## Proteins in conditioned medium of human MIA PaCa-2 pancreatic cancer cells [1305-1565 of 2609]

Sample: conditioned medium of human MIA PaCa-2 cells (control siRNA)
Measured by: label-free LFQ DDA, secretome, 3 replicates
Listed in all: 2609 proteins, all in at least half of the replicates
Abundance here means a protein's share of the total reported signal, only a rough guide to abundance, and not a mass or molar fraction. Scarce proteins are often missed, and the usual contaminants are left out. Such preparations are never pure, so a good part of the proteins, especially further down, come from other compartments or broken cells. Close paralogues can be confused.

UBE2M: 52 ppm; NEU1: 52 ppm; DDX6: 51 ppm; CACHD1: 51 ppm; ARF1/ARF3: 51 ppm; DDX23: 51 ppm; ZFR: 51 ppm; SUPT6H: 51 ppm; DBN1: 51 ppm; CLSTN3: 50 ppm; POLR2D: 50 ppm; EPS15: 50 ppm; PPAT: 50 ppm; POR: 50 ppm; ALDH16A1: 50 ppm; UFM1: 50 ppm; SCFD1: 50 ppm; STK24: 49 ppm.
NOP16: 49 ppm; ALDH1A3: 49 ppm; THOC2: 49 ppm; TNFRSF10B: 49 ppm; KIRREL1: 49 ppm; RP2: 49 ppm; TUBB6: 49 ppm; ZC3H15: 48 ppm; BCL2L13: 48 ppm; DNMT1: 48 ppm; MANEA: 48 ppm; PABPN1: 48 ppm; CNPY2: 48 ppm; RTN3: 48 ppm; PIN4: 48 ppm; METRNL: 48 ppm; NLN: 48 ppm; PSMG4: 48 ppm.
MCMBP: 48 ppm; PRRC2C: 48 ppm; DUSP3: 47 ppm; ISYNA1: 47 ppm; CLTB: 47 ppm; CPD: 47 ppm; DRG1: 47 ppm; RO60: 47 ppm; CHMP1A: 47 ppm; AAMP: 47 ppm; ADRM1: 47 ppm; EEF1E1: 47 ppm; IRGQ: 47 ppm; MFGE8: 47 ppm; FAHD1: 46 ppm; UFC1: 46 ppm; DDIT4L: 46 ppm, detected in 2 of 3; CD63: 46 ppm.
CREG1: 46 ppm; PNN: 46 ppm; PSMD8: 46 ppm; JPT2: 46 ppm; PTPRZ1: 46 ppm; YKT6: 46 ppm; UBE2S: 46 ppm; EPHA7: 46 ppm; ABI1: 46 ppm; EFNB2: 45 ppm; C3: 45 ppm; CPOX: 45 ppm; S100A16: 45 ppm; SYMPK: 45 ppm; SEC24C: 45 ppm; AFDN: 45 ppm; NIF3L1: 45 ppm; RACGAP1: 45 ppm.
CZIB: 44 ppm; WDR43: 44 ppm; ERO1A: 44 ppm; GET3: 44 ppm; STAT3: 44 ppm; NOP2: 44 ppm; RANBP3: 44 ppm; COX6B1: 44 ppm; CNN2: 44 ppm; EGFL7: 44 ppm; PTK7: 44 ppm; CUL4B: 44 ppm; GFPT1: 44 ppm; DDX46: 44 ppm; NUDCD1: 44 ppm; HIBCH: 44 ppm; CHERP: 44 ppm; SMAP: 44 ppm.
HIBADH: 43 ppm; OSBP: 43 ppm; OAT: 43 ppm; CD55: 43 ppm; PAIP1: 43 ppm; CTH: 43 ppm; ACY1: 43 ppm; CSTF2/CSTF2T: 43 ppm; MAN2B2: 43 ppm; PSPC1: 43 ppm; COPS8: 42 ppm; MIX23: 42 ppm; FAM120A: 42 ppm, detected in 2 of 3; FXR1: 42 ppm; GNPTG: 42 ppm; DYNC1LI2: 42 ppm; CGREF1: 42 ppm; DNPH1: 42 ppm.
RPL36: 42 ppm; NUDCD3: 41 ppm; USP15: 41 ppm; SEC22B: 41 ppm; CTBP2: 41 ppm; TXNDC12: 41 ppm; AMPD2: 41 ppm; RALB: 41 ppm; RPA3: 41 ppm; PPIE: 41 ppm; ACO2: 41 ppm; BAZ1B: 41 ppm; CTTN: 41 ppm; WDR26: 41 ppm; CLINT1: 41 ppm; ARF4: 41 ppm; UBE2O: 41 ppm; S100A10: 41 ppm.
TRIM25: 41 ppm; PRKAR1A: 41 ppm; PAAF1: 41 ppm; RPL29: 40 ppm; PPIH: 40 ppm; ACO1: 40 ppm; ACBD3: 40 ppm; CCDC88A: 40 ppm; HDAC1: 40 ppm; PLAA: 40 ppm; SAAL1: 40 ppm; POLR2H: 40 ppm; RAB27B: 40 ppm; KDM1A: 40 ppm; C6orf10: 40 ppm; U2AF1: 39 ppm; RPL10: 39 ppm; ZNF638: 39 ppm.
MAP7D1: 39 ppm; VPS37B: 39 ppm; SNX3: 39 ppm; RPS24: 39 ppm; MORF4L2: 39 ppm; PCNP: 39 ppm; ACYP1: 39 ppm; RPL9: 39 ppm; PPIL3: 39 ppm; HTATSF1: 39 ppm; SPINT2: 38 ppm; MICA: 38 ppm; NAGLU: 38 ppm; ARSK: 38 ppm; AP2S1: 38 ppm; WDR82: 38 ppm; HUWE1: 38 ppm; CCS: 38 ppm.
NOP58: 38 ppm; ASNS: 38 ppm; CPSF3: 38 ppm; TOMM70: 38 ppm; CCAR1: 38 ppm; CUL2: 37 ppm; RAB14: 37 ppm; CCDC6: 37 ppm; UBE2G1: 37 ppm; TARDBP: 37 ppm; RPL27A: 37 ppm; PELP1: 37 ppm; CNP: 37 ppm; C1orf50: 37 ppm; MTA2: 37 ppm; LANCL1: 36 ppm; PDCL3: 36 ppm; CSTF3: 36 ppm.
LYAR: 36 ppm; DKC1: 36 ppm; PSMD4: 36 ppm; RBM3: 36 ppm; RWDD1: 36 ppm; XPO5: 36 ppm; NUDT1: 36 ppm; TIGAR: 36 ppm; MMP11: 36 ppm; BCAR1: 36 ppm; AKR1B1: 36 ppm; PGP: 35 ppm; SLC7A5: 35 ppm; USP9X: 35 ppm; AIMP2: 35 ppm; TGFB1: 35 ppm; OPA1: 35 ppm; AGO2: 35 ppm.
FKBP5: 35 ppm; MEMO1: 35 ppm; ADAR: 35 ppm; CLIP1: 35 ppm; GLTP: 35 ppm; COL3A1: 35 ppm; NUP214: 35 ppm; UGDH: 35 ppm; UBQLN4: 35 ppm; RPS15A: 35 ppm; MSH2: 35 ppm; UBQLN2: 35 ppm; MVD: 34 ppm; AASDHPPT: 34 ppm; NMT1: 34 ppm; PAF1: 34 ppm; GCLM: 34 ppm; LIN7C: 34 ppm.
HMGCS1: 34 ppm; ME2: 34 ppm; IFIT2: 33 ppm; GTF2F2: 33 ppm; EIF1/EIF1B: 33 ppm; PSIP1: 33 ppm; CCDC80: 33 ppm; PHPT1: 33 ppm; MRC2: 33 ppm; ZNRD2: 33 ppm; CDK6: 33 ppm; ZRANB2: 33 ppm; EIF4E: 33 ppm; MAGOH/MAGOHB: 33 ppm; NQO2: 33 ppm; GFUS: 33 ppm; UXS1: 33 ppm; RALY: 33 ppm.
RPL21: 33 ppm; PLPBP: 33 ppm; ZNF326: 33 ppm; EXOSC8: 33 ppm; ABCF2: 33 ppm; NT5C2: 33 ppm; NLE1: 33 ppm; PFDN1: 33 ppm; NUP50: 32 ppm; DYNLRB1: 32 ppm; MAD2L1: 32 ppm; ADPRS: 32 ppm; ATXN2L: 32 ppm; CHMP4A: 32 ppm; STX7: 32 ppm; KIF4A: 32 ppm; CHID1: 32 ppm; EXOSC4: 32 ppm.
SCPEP1: 32 ppm; PITHD1: 32 ppm; LSM4: 32 ppm; HABP2: 32 ppm; MGAT4B: 31 ppm; SECTM1: 31 ppm; ECPAS: 31 ppm; VLDLR: 31 ppm; SRPK1: 31 ppm.